Title: Ankyrin repeat domain-containing protein SOWAHA (SOWAHA) in Homo sapiens

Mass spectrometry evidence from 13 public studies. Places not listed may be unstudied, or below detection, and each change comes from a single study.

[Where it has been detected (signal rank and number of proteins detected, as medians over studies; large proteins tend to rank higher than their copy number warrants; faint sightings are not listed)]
iPSC-derived macrophages: #2700 of 9100 (1 study)
jejunal mucosa: #2500 of 6400 (1 study)
jejunal enteroids: #2800 of 6700 (1 study)
jejunal enterocytes: #2900 of 6200 (1 study)
COR-L24 cells: #4600 of 8500 (1 study)
SU.86.86 cells: #4600 of 7900 (1 study)
KYSE-270 cells: #4800 of 8300 (1 study)
Huh7 cells: #5700 of 11000 (1 study)
intestinal organoid monolayers (Homo sapiens with microbial community): #4400 of 6300 (1 study)
colorectal tumor: #5700 of 10000 (1 study)
prefrontal cortex: #5800 of 8500 (1 study)

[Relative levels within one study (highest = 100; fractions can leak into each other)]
COR-L24 cells 100, SU.86.86 cells 69, KYSE-270 cells 69, TT cells 14

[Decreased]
TNFa-mix vs untreated — human Caco-2 cells — 2.4-fold (n=6)
chronic heat stress 39 °C for 1 day vs 37 °C, wild type — human HEK293T cells — 2.5-fold (n=3)
TBXT-inhibiting DARPin D4 vs control DARPin E3_5, both with non-targeting sgRNA — human UM-Chor1 chordoma cells expressing Cas9 — 1.5-fold (n=3)

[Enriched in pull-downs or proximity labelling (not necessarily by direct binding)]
FLAG-STREP-Elongin-C/MYC-Elongin-B pull-down vs FLAG-STREP empty vector pull-down — anti-FLAG/STREP affinity purifications from human HEK293T cells — quantified only in Elongin-C bait (n=3)

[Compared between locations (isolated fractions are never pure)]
density fraction 4 (endo-lysosomal-enriched EVs) vs fraction 1 (plasma membrane-enriched EVs) — extracellular vesicles isolated by density gradient from postmortem brain tissue of individuals with Alzheimer's disease — 2.3-fold lower (n=8)
density fraction 7 (mitochondria-enriched EVs) vs fraction 4 (endo-lysosomal-enriched EVs) — extracellular vesicles isolated by density gradient from postmortem brain tissue of individuals with Alzheimer's disease — 2.3-fold higher (n=8)

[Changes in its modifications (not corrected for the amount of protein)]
S248 phosphorylation (Q2M3V2): 14H SGK inhibitor vs DMSO, both with IGF1 — human HEK293 cells — 1.6-fold lower (n=3)
S251 phosphorylation (Q2M3V2): 14H SGK inhibitor vs DMSO, both with IGF1 — human HEK293 cells — 2.1-fold lower (n=3)